Saccharomyces cerevisiae MPT5 (Suppressor protein MPT5)

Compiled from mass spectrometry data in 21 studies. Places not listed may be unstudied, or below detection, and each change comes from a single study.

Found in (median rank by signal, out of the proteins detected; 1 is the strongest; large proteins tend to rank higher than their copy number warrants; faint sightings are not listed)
- cultured cells	no. 1500 of 3900 (13 studies, middle half 760 to 1900)

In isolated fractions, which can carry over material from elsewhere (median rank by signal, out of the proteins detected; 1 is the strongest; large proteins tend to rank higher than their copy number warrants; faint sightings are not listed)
- cultured cells, 78,000 g pellet	no. 260 of 2800 (1 study)
- cultured cells, 12,000 g pellet	no. 300 of 3600 (1 study)
- cultured cells, 24,000 g pellet	no. 320 of 3400 (1 study)
- cultured cells, 6,000 g pellet	no. 390 of 4000 (1 study)
- cultured cells, 3,000 g pellet	no. 520 of 3900 (1 study)
- cultured cells, 1,000 g pellet	no. 640 of 3900 (1 study)

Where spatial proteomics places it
- cytosol	yeast cells

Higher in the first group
- tunicamycin (4 h) vs untreated, in wild-type Saccharomyces cerevisiae cells grown in SCD medium: 6.6x (n=4)
- tunicamycin (2 h) vs untreated, in wild-type Saccharomyces cerevisiae cells grown in SCD medium: 2.8x (n=4)
- rpn4 deletion vs wild type, both untreated, in wild-type Saccharomyces cerevisiae cells grown in SCD medium: 3.3x (n=4)
- tunicamycin (4 h) vs untreated, in rpn4 deletion cells, in wild-type Saccharomyces cerevisiae cells grown in SCD medium: 1.9x (n=4)
- 37 °C for 60 min vs 25 °C, Hsf1-depleted Msn2/4-deleted cells, in Saccharomyces cerevisiae cells: quantified only in Mutant pellet 37C (n=3)
- Hsf1 depletion with Msn2/Msn4 deletion vs wild type, at 37 °C for 60 min, in Saccharomyces cerevisiae cells: 2.6x (n=3)
- 8 mM DTT (2 h) vs untreated, in whole-cell homogenate of Saccharomyces cerevisiae (strain SSY122) cells grown in SCD medium: 8.9x (n=3)
- 2 ug/ml tunicamycin (3 h) vs untreated, in whole-cell homogenate of Saccharomyces cerevisiae (strain SSY122) cells grown in SCD medium: 7.4x (n=3)

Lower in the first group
- desiccated and rehydrated soluble fraction vs total lysate, in clarified lysate of Saccharomyces cerevisiae BY4742 cells from log-phase culture: 2x (n=3)
- glucose starvation in SC medium for 20 h vs exponential growth in glucose medium, in haploid Saccharomyces cerevisiae cells grown in SCD medium: 1.5x (n=4)

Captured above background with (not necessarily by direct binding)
- HA-PUB1 WT pull-down vs background control pull-down, in anti-HA pull-downs from Saccharomyces cerevisiae cell lysates: 9.7x (n=5)
- HA-PUB1 mutant N pull-down vs background control pull-down, in anti-HA pull-downs from Saccharomyces cerevisiae cell lysates: 4.9x (n=5)
- Mcm4-GFP pull-down vs untagged control, both with MMS, in GFP-trap pull-downs from Saccharomyces cerevisiae W303 cells: quantified only in Mcm4-GFP, MMS (n=3)
- Pwp2-GFP pull-down vs GFP alone, both with empty vector, in GFP-Trap pull-downs from baker's yeast cells: 2.2x (n=4)
- Utp18-GFP pull-down vs GFP alone, both with empty vector, in GFP-Trap pull-downs from baker's yeast cells: 2x (n=4)

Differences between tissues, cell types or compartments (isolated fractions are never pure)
- Elo3-isolated ER membranes vs whole cell lysate, in Saccharomyces cerevisiae cells expressing Elo3 bait grown in SCD complete medium: 2.4x higher (n=3)
- Rtn1-isolated ER membranes vs whole cell lysate, in Saccharomyces cerevisiae cells expressing Rtn1 bait grown in SCD complete medium: 2.2x higher (n=3)

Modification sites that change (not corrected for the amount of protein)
- S607 phosphorylation (P39016): rapamycin for 1 h vs untreated, in npr1 deletion cells, in Saccharomyces cerevisiae cells grown in synthetic dextrose complete medium: 1.7x higher (n=3)
- S662 phosphorylation (P39016): 8 days of starvation vs exponential growth, both untreated, in Saccharomyces cerevisiae cells grown in SD medium: quantified only in day 8 untreated (n=3)
- S662 phosphorylation (P39016): starvation vs exponential growth, in Saccharomyces cerevisiae BY4741 cells: 3.1x higher (n=2)
- S674 phosphorylation (P39016): PKA inhibitor vs untreated, in exponential growth, in Saccharomyces cerevisiae cells grown in SD medium: 2x lower (n=3)
- S674 phosphorylation (P39016): heat shock vs exponential growth, both untreated, in Saccharomyces cerevisiae cells grown in SD medium: quantified only in exponential untreated (n=3)
- S674 phosphorylation (P39016): starvation vs exponential growth, in Saccharomyces cerevisiae BY4741 cells: 3x lower (n=2)
- S834 phosphorylation (P39016): 8 days of starvation vs exponential growth, both untreated, in Saccharomyces cerevisiae cells grown in SD medium: 2.6x higher (n=3)
- S834 phosphorylation (P39016): starvation vs exponential growth, in Saccharomyces cerevisiae BY4741 cells: 4.4x higher (n=2)